# Protein content of Neisseria meningitidis cc41/44 carrier isolate alpha16 grown on chocolate agar [1-382 of 1147]

Alpha16 is a serogroup B meningococcus of the ST-41/44 clonal complex, taken from the nasopharynx of a healthy carrier. It is less resistant to killing by human serum than a related disease isolate. Bacteria grown on chocolate agar were broken with glass beads, and the lysate was cleared by high-speed centrifugation and filtration before label-free LC-MS/MS. Insoluble material, including much of the outer membrane, was probably lost in the clearing steps.

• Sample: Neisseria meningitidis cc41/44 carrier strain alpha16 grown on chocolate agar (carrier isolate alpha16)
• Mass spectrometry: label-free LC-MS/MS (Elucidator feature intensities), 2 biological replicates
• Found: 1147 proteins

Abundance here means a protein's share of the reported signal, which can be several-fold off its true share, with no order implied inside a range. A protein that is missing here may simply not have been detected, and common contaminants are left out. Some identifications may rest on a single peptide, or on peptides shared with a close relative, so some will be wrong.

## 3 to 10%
• metE 5-methyltetrahydropteroyltriglutamate--homocysteine methyltransferase

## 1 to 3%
• AAF40802.1 glutamate--ammonia ligase
• AAF41056.1 putative phosphate acetyltransferase Pta
• AAF41328.1 isocitrate dehydrogenase, NADP-dependent, monomeric type
• AAF42057.1 glutamate dehydrogenase, NADP-specific
• acpP Acyl carrier protein
• ADO30555.1 phosphoglycerate kinase
• ADO31110.1 zinc-binding alcohol dehydrogenase
• ADO31138.1 imidazole-glycerol phosphate synthase amidotransferase component
• ADO31266.1 putative polyribonucleotide nucleotidyltransferase
• ADO31297.1 peptidyl-prolyl cis-trans isomerase
• ADO31332.1 cold-shock domain family protein
• ADO31726.1 enolase
• ADO31752.1 trigger factor
• ADO31935.1 peroxiredoxin 2 family protein/glutaredoxin
• ADO31983.1 acetate kinase
• ADO32148.1 glutamate dehydrogenase
• ADO32354.1 ATP synthase alpha chain
• ADO32559.1 glyceraldehyde 3-phosphate dehydrogenase C
• atpD ATP synthase subunit beta
• cysK Cysteine synthase
• eno Enolase
• groEL Chaperonin GroEL
• hupB DNA-binding protein HU
• rplL Large ribosomal subunit protein bL12
• tufA Elongation factor Tu

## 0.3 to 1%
• AAF40788.1 putative cell-binding factor
• AAF40975.1 alcohol dehydrogenase, propanol-preferring
• AAF41442.1 ferredoxin--NADP reductase
• AAF41455.1 conserved hypothetical protein
• AAF41583.1 IMP dehydrogenase
• AAF41756.1 glucose-6-phosphate 1-dehydrogenase
• AAF41816.1 transketolase
• AAF42412.1 putative adhesin complex protein
• ADO30675.1 elongation factor G
• ADO30679.1 50S ribosomal protein L4
• ADO30681.1 50S ribosomal protein L2
• ADO30705.1 50S ribosomal protein L17
• ADO30753.1 oligopeptidase A
• ADO30760.1 3-oxoacyl-[acyl-carrier-protein] synthase II
• ADO30907.1 outer membrane protein class 4
• ADO30987.1 aspartyl-tRNA synthetase
• ADO31051.1 alcohol dehydrogenase
• ADO31058.1 chaperone protein DnaK
• ADO31443.1 glutamate dehydrogenase, NAD-specific
• ADO31549.1 hypothetical protein NMBB_1207
• ADO31781.1 dihydrolipoamide dehydrogenase (E3 component of pyruvate and 2-oxoglutarate dehydrogenase complexes)
• ADO31922.1 succinyl-CoA synthetase, alpha subunit
• ADO31923.1 putative succinyl-CoA synthetase beta subunit
• ADO32043.1 hypothetical protein NMBB_1820
• ADO32210.1 preprotein translocase subunit SecB
• ADO32274.1 carbamoyl phosphate synthase large subunit
• ADO32279.1 acetyl-CoA carboxylase, biotin carboxyl carrier protein
• ADO32336.1 putative 3-oxoacyl-[acyl-carrier protein] reductase
• ADO32363.1 outer membrane lipoprotein
• ADO32457.1 porin, major outer membrane protein P.I
• ADO32499.1 aspartate-semialdehyde dehydrogenase
• ADO32519.1 30S ribosomal protein S2
• dapD 2,3,4,5-tetrahydropyridine-2,6-dicarboxylate N-succinyltransferase
• efp Elongation factor P
• fhs Formate--tetrahydrofolate ligase
• glyA Serine hydroxymethyltransferase
• groES Co-chaperonin GroES
• ilvC Ketol-acid reductoisomerase (NADP(+))
• rplA Large ribosomal subunit protein uL1
• rplC Large ribosomal subunit protein uL3
• rplO Large ribosomal subunit protein uL15
• rplP Large ribosomal subunit protein uL16
• rplT Large ribosomal subunit protein bL20
• rplX Large ribosomal subunit protein uL24
• rplY Large ribosomal subunit protein bL25
• rpsA Small ribosomal subunit protein bS1
• rpsE Small ribosomal subunit protein uS5
• rpsG Small ribosomal subunit protein uS7
• rpsI Small ribosomal subunit protein uS9
• rpsM Small ribosomal subunit protein uS13
• rpsP Small ribosomal subunit protein bS16
• rpsU Small ribosomal subunit protein bS21

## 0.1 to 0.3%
• AAF41356.1 succinate dehydrogenase, flavoprotein subunit
• AAF41363.1 2-oxoglutarate dehydrogenase, E3 component, lipoamide dehydrogenase
• AAF41757.1 phosphogluconate dehydratase
• AAF41800.1 phosphoribosylaminoimidazole carboxylase, catalytic subunit
• AAF41991.1 N utilization substance protein A
• ADO30547.1 glutamyl-tRNA synthetase
• ADO30647.1 putative periplasmic protein
• ADO30669.1 DNA-directed RNA polymerase beta chain
• ADO30680.1 50S ribosomal protein L23
• ADO30693.1 50S ribosomal protein L6
• ADO30725.1 ribosome recycling factor
• ADO30742.1 dihydrodipicolinate reductase
• ADO30746.1 glyceraldehyde 3-phosphate dehydrogenase
• ADO30865.1 putative branched-chain amino acid aminotransferase
• ADO30913.1 putative maltose phosphorylase
• ADO30983.1 putative spermidine/putrescine transport system substrate-binding protein
• ADO31101.1 DNA-binding response regulator
• ADO31176.1 putative malate oxidoreductase
• ADO31307.1 delta-aminolevulinic acid dehydratase
• ADO31311.1 putative NAD(P)H-flavin oxidoreductase
• ADO31326.1 putative ADP-L-glycero-D-mannoheptose epimerase
• ADO31376.1 putative superoxide dismutase
• ADO31385.1 N-succinyldiaminopimelate aminotransferase
• ADO31412.1 putative isocitrate dehydrogenase
• ADO31449.1 hypothetical protein NMB1468
• ADO31459.1 transketolase
• ADO31758.1 50S ribosomal protein L9
• ADO31761.1 30S ribosomal protein S6
• ADO31762.1 thioredoxin reductase
• ADO31777.1 prolyl-tRNA synthetase
• ADO31778.1 pyruvate dehydrogenase E1 component
• ADO31803.1 thioredoxin I
• ADO31819.1 scaffold protein
• ADO31825.1 glucose-6-phosphate isomerase
• ADO31831.1 2-keto-4-hydroxyglutarate aldolase
• ADO31852.1 putative aminopeptidase
• ADO31926.1 2-oxoglutarate dehydrogenase, E2 component, dihydrolipoamide succinyltransferase
• ADO31953.1 putative dihydrodipicolinate synthase
• ADO31968.1 hypothetical protein NMBB_1724
• ADO31976.1 ribose 5-phosphate isomerase A
• ADO32010.1 hypothetical protein NMBB_1781
• ADO32026.1 aconitate hydratase
• ADO32029.1 conserved hypothetical protein
• ADO32061.1 amino acid ABC transporter, periplasmic amino acid-binding protein
• ADO32062.1 fumarate hydratase
• ADO32118.1 glycine dehydrogenase
• ADO32119.1 cytochrome c5
• ADO32120.1 aromatic amino acid aminotransferase
• ADO32165.1 conserved hypothetical protein
• ADO32228.1 pilO protein
• ADO32270.1 carbamoyl phosphate synthase small subunit
• ADO32283.1 putative glutamate-1-semialdehyde 2,1- aminomutase
• ADO32353.1 ATP synthase gamma chain
• ADO32355.1 ATP synthase delta chain
• ADO32381.1 conserved hypothetical protein
• ADO32425.1 bifunctional ornithine acetyltransferase/N- acetylglutamate synthase protein
• ADO32472.1 ubiquinol--cytochrome c reductase, iron-sulfur subunit
• ADO32520.1 elongation factor TS
• ADO32554.1 electron transfer flavoprotein alpha-subunit
• ADO32555.1 electron transfer flavoprotein beta-subunit
• atpF ATP synthase subunit b
• bfrB Bacterioferritin B
• dapA 4-hydroxy-tetrahydrodipicolinate synthase
• dsbD Thiol:disulfide interchange protein DsbD
• fabI Enoyl-[acyl-carrier-protein] reductase [NADH] FabI
• fbpA Major ferric iron-binding protein
• fkpA Probable FKBP-type peptidyl-prolyl cis-trans isomerase FkpA
• ftsZ Cell division protein FtsZ
• gloA Lactoylglutathione lyase
• ihfA Integration host factor subunit alpha
• ileS Isoleucine--tRNA ligase
• lysS Lysine--tRNA ligase
• nusG Transcription termination/antitermination protein NusG
• pilE Fimbrial protein
• pilQ Type IV pilus biogenesis and competence protein PilQ
• porA Major outer membrane protein P.IA
• purH Bifunctional purine biosynthesis protein PurH
• rplE Large ribosomal subunit protein uL5
• rplJ Large ribosomal subunit protein uL10
• rplK Large ribosomal subunit protein uL11
• rplM Large ribosomal subunit protein uL13
• rplR Large ribosomal subunit protein uL18
• rplS Large ribosomal subunit protein bL19
• rplU Large ribosomal subunit protein bL21
• rplV Large ribosomal subunit protein uL22
• rpmA Large ribosomal subunit protein bL27
• rpoC DNA-directed RNA polymerase subunit beta'
• rpsD Small ribosomal subunit protein uS4
• rpsH Small ribosomal subunit protein uS8
• rpsJ Small ribosomal subunit protein uS10
• rpsN Small ribosomal subunit protein uS14
• rpsO Small ribosomal subunit protein uS15

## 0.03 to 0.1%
• AAF40699.1 NADH dehydrogenase I, E subunit
• AAF40735.1 peptidyl-prolyl cis-trans isomerase
• AAF40869.1 methylcitrate synthase/citrate synthase 2
• AAF41196.1 conserved hypothetical protein
• AAF41200.1 amino acid ABC transporter, periplasmic amino acid-binding protein
• AAF41429.1 conserved hypothetical protein
• AAF41740.1 thioredoxin
• AAF41789.1 putative aminopeptidase
• AAF41961.1 trans-sulfuration enzyme family protein
• AAF42018.1 iron-starvation protein PigA
• AAF42134.1 conserved hypothetical protein
• AAF42173.1 putative GTP-binding protein
• AAF42178.1 transcriptional regulator, MarR family
• AAF42232.1 DNA polymerase III, beta subunit
• AAF42322.1 nitrogen regulatory protein P-II
• ADO30549.1 putative oxidoreductase
• ADO30593.1 twitching motility protein PilT
• ADO30637.1 putative protein export protein
• ADO30833.1 putative thiol:disulfide interchange protein
• ADO30862.1 glucose-6-phosphate isomerase 2
• ADO30870.1 tspA protein
• ADO30872.1 conserved hypothetical protein
• ADO30914.1 beta-phosphoglucomutase
• ADO30956.1 putative AcnD-accessory protein PrpF
• ADO30999.1 conserved hypothetical protein
• ADO31010.1 hemagglutinin/hemolysin-related protein
• ADO31045.1 aspartate aminotransferase
• ADO31055.1 thiol:disulfide interchange protein DsbC
• ADO31124.1 putative phosphoenolpyruvate synthase
• ADO31190.1 putative RNA polymerase antitermination factor
• ADO31191.1 putative 6,7-dimethyl-8-ribityllumazine synthase
• ADO31229.1 putative threonyl-tRNA synthetase
• ADO31247.1
• ADO31258.1 host factor-I
• ADO31322.1 adenylate kinase
• ADO31431.1 putative lipoprotein
• ADO31600.1 hypothetical protein NMBB_1264
• ADO31611.1 putative dihydroxy-acid dehydratase
• ADO31629.1 putative bacterioferritin A
• ADO31651.1 putative peptidyl-prolyl cis-trans isomerase
• ADO31770.1 carboxy-terminal protease
• ADO31779.1 dihydrolipoamide acetyltransferase component of pyruvate dehydrogenase complex
• ADO31795.1 aspartyl/glutamyl-tRNA amidotransferase subunit B
• ADO31829.1 glucose 6-phosphate 1-dehydrogenase
• ADO31841.1 aminopeptidase N
• ADO31853.1 porin, class I outer membrane protein
• ADO31897.1 putative bifunctional purine biosynthesis protein
• ADO31927.1 alpha-ketoglutarate decarboxylase
• ADO31928.1 type II citrate synthase
• ADO31930.1 putative succinate dehydrogenase iron-sulfur protein
• ADO31934.1 putative 2-oxoglutarate dehydrogenase, E3 component, lipoamide dehydrogenase
• ADO31966.1 aspartokinase, alpha and beta subunits
• ADO31971.1 nicotinic acid phosphoribosyltransferase
• ADO31987.1 FKBP-type peptidyl-prolyl cis-trans isomerase SlyD
• ADO32013.1 glutaminyl-tRNA synthetase
• ADO32018.1 conserved hypothetical protein
• ADO32023.1 aminopeptidase A
• ADO32038.1 3-hydroxyacid dehydrogenase
• ADO32058.1 O-succinylhomoserine sulfhydrolase
• ADO32123.1 hypothetical protein NMB1681
• ADO32126.1 seryl-tRNA synthetase
• ADO32132.1 putative phosphoglucomutase/phosphomannomutase
• ADO32223.1 cytochrome c4
• ADO32226.1 pilM protein
• ADO32227.1 pilN protein
• ADO32229.1 pilP protein
• ADO32230.1 pilQ protein
• ADO32256.1 putative isoleucyl-tRNA synthetase
• ADO32266.1 putative marR-family transcriptional regulator
• ADO32288.1 fructose-bisphosphate aldolase
• ADO32316.1 putative DNA polymerase III, beta subunit
• ADO32326.1 conserved hypothetical protein
• ADO32357.1 ATP synthase F0, C subunit
• ADO32361.1 ParB family protein
• ADO32371.1 stringent starvation protein A
• ADO32378.1 hypothetical protein NMB1960
• ADO32400.1 S-ribosylhomocysteinase
• ADO32403.1 ISNme1 transposase
• ADO32421.1 Hsp33-like chaperonin
• ADO32441.1 hypothetical protein NMBB_2319
• ADO32513.1 hypothetical protein NMB2094
• ADO32551.1 phosphoribosylamine--glycine ligase
• argD Acetylornithine aminotransferase
• argF Ornithine carbamoyltransferase
• argG Argininosuccinate synthase
• bfrA Bacterial ferritin
• clpB Chaperone protein ClpB
• def Peptide deformylase
• erpA Putative iron-sulfur cluster insertion protein ErpA
• ftsK1 DNA translocase FtsK 1
• fur Ferric uptake regulation protein
• gatC Glutamyl-tRNA(Gln) amidotransferase subunit C
• gcvT Aminomethyltransferase
• gpmA 2,3-bisphosphoglycerate-dependent phosphoglycerate mutase
• greA Transcription elongation factor GreA
• grpE Protein GrpE
• gshB Glutathione synthetase
• hemL Glutamate-1-semialdehyde 2,1-aminomutase
• hisB Imidazoleglycerol-phosphate dehydratase
• hisD Histidinol dehydrogenase
• hisG ATP phosphoribosyltransferase
• hisZ ATP phosphoribosyltransferase regulatory subunit
• htpX Protease HtpX homolog
• leuB 3-isopropylmalate dehydrogenase
• leuS Leucine--tRNA ligase
• metF 5,10-methylenetetrahydrofolate reductase
• minE Cell division topological specificity factor
• murA UDP-N-acetylglucosamine 1-carboxyvinyltransferase
• NMB0035 Efem/EfeO family lipoprotein NMB0035
• NMB1533 Outer membrane protein H.8
• NMB1652 UPF0210 protein NMB1652
• NMB1653 UPF0237 protein NMB1653
• NMB2021 Probable Fe(2+)-trafficking protein
• panB 3-methyl-2-oxobutanoate hydroxymethyltransferase
• pgl 6-phosphogluconolactonase
• ppa Inorganic pyrophosphatase
• ppsA Phosphoenolpyruvate synthase
• pyrE Orotate phosphoribosyltransferase
• recA Protein RecA
• ribH 6,7-dimethyl-8-ribityllumazine synthase
• rpmB Large ribosomal subunit protein bL28
• rpmC Large ribosomal subunit protein uL29
• rpmD Large ribosomal subunit protein uL30
• rpmE Large ribosomal subunit protein bL31
• rpoA DNA-directed RNA polymerase subunit alpha
• rpoZ DNA-directed RNA polymerase subunit omega
• rpsK Small ribosomal subunit protein uS11
• rpsQ Small ribosomal subunit protein uS17
• rpsR Small ribosomal subunit protein bS18
• rpsS Small ribosomal subunit protein uS19
• rpsT Small ribosomal subunit protein bS20
• ssb Single-stranded DNA-binding protein
• tsf Elongation factor Ts

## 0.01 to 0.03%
• AAF40522.1 conserved hypothetical protein
• AAF40525.1 DnaK suppressor protein
• AAF40568.1 conserved hypothetical protein
• AAF40743.1 conserved hypothetical protein
• AAF40843.1 conserved hypothetical protein
• AAF40872.1 putative AcnD-accessory protein PrpF
• AAF41250.1 pmbA protein
• AAF41303.1 aminotransferase, class I
• AAF41460.1 conserved hypothetical protein
• AAF41931.1 conserved hypothetical protein
• AAF41947.1 spermidine/putrescine ABC transporter, periplasmic spermidine/putrescine-binding protein
• AAF42387.1 glycine oxidase ThiO
• ADO30597.1 DnaK suppressor protein
• ADO30609.1 polysialic acid capsule biosynthesis protein SiaC
• ADO30719.1 putative outer membrane protein OmpH
• ADO30777.1 hypothetical protein NMBB_0263
• ADO30835.1 putative DNA transport competence protein
• ADO30843.1 hypothetical protein NMB0311
• ADO30848.1 7-cyano-7-deazaguanine reductase
• ADO30906.1 cys regulon transcriptional activator
• ADO30951.1 putative carboxyphosphonoenolpyruvate phosphonomutase
• ADO31112.1 conserved hypothetical protein
• ADO31157.1 hypothetical protein NMBB_0722
• ADO31180.1 Tetraacyldisaccharide 4'-kinase
• ADO31203.1 hypothetical protein NMBB_0780
• ADO31260.1 bacterioferritin comigratory protein
• ADO31280.1 conserved hypothetical protein
• ADO31281.1 putative uracil phosphoribosyltransferase
• ADO31282.1 hypothetical protein NMBB_0876
• ADO31287.1 putative uroporphyrinogen decarboxylase
• ADO31290.1 putative phage shock protein E precursor
• ADO31319.1 ATP phosphoribosyltransferase regulatory subunit
• ADO31320.1 putative adenylosuccinate synthetase
• ADO31363.1 putative pantoate--beta-alanine ligase
• ADO31458.1 fumarate hydratase class II
• ADO31552.1 hypothetical protein NMBB_1212
• ADO31621.1 GTP-binding protein TypA
• ADO31653.1 putative ABC-transporter ATP-binding protein
• ADO31670.1 putative bifunctional 3,4-dihydroxy-2-butanone 4- phosphate synthase/GTP cyclohydrolase II
• ADO31709.1 putative mercury transport periplasmic protein
• ADO31751.1 ATP-dependent Clp protease, proteolytic subunit
• ADO31820.1 HesB/YadR/YfhF family protein
• ADO31866.1 hypothetical protein NMBB_1601
• ADO32012.1 glutathione synthetase
• ADO32068.1 conserved hypothetical protein
• ADO32079.1 phosphoserine aminotransferase
• ADO32111.1 iron-starvation protein PigA
• ADO32127.1 D-lactate dehydrogenase
• ADO32262.1 putative formate--tetrahydrofolate ligase
• ADO32280.1 acetyl-CoA carboxylase, biotin carboxylase
• ADO32302.1 putative protein-L-isoaspartate O- methyltransferase
• ADO32351.1 ATP synthase epsilon chain
• ADO32369.1 hypothetical protein NMBB_2232
• ADO32498.1 conserved hypothetical protein
• ADO32503.1 cysteinyl-tRNA synthetase
• ADO32509.1 phosphoheptose isomerase
• alaS Alanine--tRNA ligase
• clpP ATP-dependent Clp protease proteolytic subunit
• clpX ATP-dependent Clp protease ATP-binding subunit ClpX
• dnaK Chaperone protein DnaK
• gcvH Glycine cleavage system H protein
• hemE Uroporphyrinogen decarboxylase
• infA Translation initiation factor IF-1
• infC Translation initiation factor IF-3
• kdsA 2-dehydro-3-deoxyphosphooctonate aldolase
• leuD 3-isopropylmalate dehydratase small subunit
• NMB1126 Putative lipoprotein NMB1126/NMB1164
• NMB1218 UPF0250 protein NMB1218
• NMB1437 Uncharacterized protein NMB1437
• NMB1648 Probable transcriptional regulatory protein NMB1648
• pgm Phosphoglucomutase
• prfB Peptide chain release factor 2
• pyrB Aspartate carbamoyltransferase catalytic subunit
• pyrC Dihydroorotase
• rlmL Ribosomal RNA large subunit methyltransferase L
• rplN Large ribosomal subunit protein uL14
• rpsC Small ribosomal subunit protein uS3
• rpsL Small ribosomal subunit protein uS12
• sodC Superoxide dismutase [Cu-Zn]

The methionine synthase MetE, ribosomal protein bL12, a zinc-binding alcohol dehydrogenase and acetate kinase lead the list, with phosphate acetyltransferase also high, which fits acetate overflow metabolism during growth. Abundant outer-membrane porins are not among the top rows, as expected for a centrifuged soluble lysate.